# Actin-histidine N-methyltransferase (Setd3) in Rattus norvegicus

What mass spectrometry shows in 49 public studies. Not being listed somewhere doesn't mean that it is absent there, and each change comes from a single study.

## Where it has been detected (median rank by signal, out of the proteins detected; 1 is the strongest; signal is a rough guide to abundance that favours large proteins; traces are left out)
  INS-1 832/13 cells: #1100 of 3200 (1 study)
  primitive heart tube: #1700 of 7100 (1 study)
  heart primordium: #1900 of 7200 (1 study)
  lateral septum: #1500 of 3800 (1 study)
  INS-1E cells: #2000 of 6300 (2 studies, 1600 to 2400)
  cultured neuronal cells: #2000 of 6300 (1 study)
  prostate: #1700 of 3900 (1 study)
  neurointermediate lobe of pituitary: #2400 of 7400 (2 studies, 2200 to 2600)
  kidney: #2300 of 6200 (4 studies, 1700 to 3400)
  PC12 cells: #1600 of 2900 (2 studies, 930 to 2200)
  lung: #2300 of 6400 (2 studies, 1800 to 2800)
  INS-1 cells: #2100 of 5000 (1 study)
  liver: #1800 of 3500 (3 studies, 1400 to 3000)
  heart: #2300 of 5700 (2 studies, 1400 to 3200)
  cerebellum molecular layer: #2200 of 5100 (1 study)
  cerebellar white matter: #2200 of 4900 (1 study)
  spleen: #1600 of 2600 (1 study)
  cardiomyocytes: #2100 of 4200 (2 studies)
  spinal cord: #2500 of 5500 (4 studies, 2000 to 3200)
  testis: #1800 of 2900 (1 study)
  cortical neurons: #2400 of 4700 (1 study)
  cardiac fibroblasts: #1900 of 2800 (1 study)
  brain: #2100 of 3200 (3 studies, 1900 to 3700)
  medial prefrontal cortex: #2500 of 4500 (1 study)
  right atrium: #2800 of 5700 (1 study)
  NR8383 cells: #2900 of 6000 (1 study)
  left atrium: #2900 of 5600 (1 study)
  left ventricle: #2900 of 5400 (1 study)
  hippocampus: #2800 of 4800 (7 studies, 1700 to 3500)
  right ventricle: #3000 of 5300 (1 study)
  trigeminal ganglion: #2800 of 4800 (1 study)
  heart left ventricle: #2600 of 3900 (1 study)
  frontal cortex: #3200 of 5800 (2 studies, 3100 to 3200)
  nucleus accumbens: #3300 of 5900 (2 studies, 2700 to 3900)
  submandibular gland: #3000 of 4700 (1 study)
  Sertoli cells: #3000 of 4400 (1 study)
  kidney tubules: #3500 of 5900 (1 study)
  glomerulus: #3700 of 6200 (1 study)
  bone marrow mesenchymal stromal cells: #4500 of 7300 (1 study)

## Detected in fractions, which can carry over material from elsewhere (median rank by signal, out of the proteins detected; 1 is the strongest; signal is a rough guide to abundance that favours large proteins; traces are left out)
  INS-1E cells, cytoplasm: #1900 of 6800 (1 study)
  INS-1E cells, membranes: #2700 of 9300 (1 study)

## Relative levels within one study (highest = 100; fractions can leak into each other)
  fractions of INS-1E cells: cytoplasm 100, whole 74, membranes 59, nucleus 13

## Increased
  liver microsomal fraction of adult male Wistar rats | morphine (10 mg/kg daily, 10 days) vs saline control | 2.1× (n=3)

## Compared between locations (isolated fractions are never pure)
  Rattus norvegicus INS-1E cells | membrane fraction vs total lysate | 1.5× lower (n=3)
  Rattus norvegicus INS-1E cells | nucleus vs total lysate | 5.6× lower (n=3)

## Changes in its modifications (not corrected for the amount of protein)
  T14 phosphorylation (G3V6U9): differentiated rat L6 myotubes | aripiprazole vs untreated | 2× lower (n=4)
  T14 phosphorylation (G3V6U9): differentiated rat L6 myotubes | AICAR and A-769662 vs untreated | 1.8× lower (n=3)
  T14 phosphorylation (G3V6U9): differentiated rat L6 myotubes | thapsigargin vs untreated | 3.4× higher (n=4)
  T14 phosphorylation (G3V6U9): differentiated rat L6 myotubes | hyperosmotic stress vs untreated | 4.2× higher (n=3)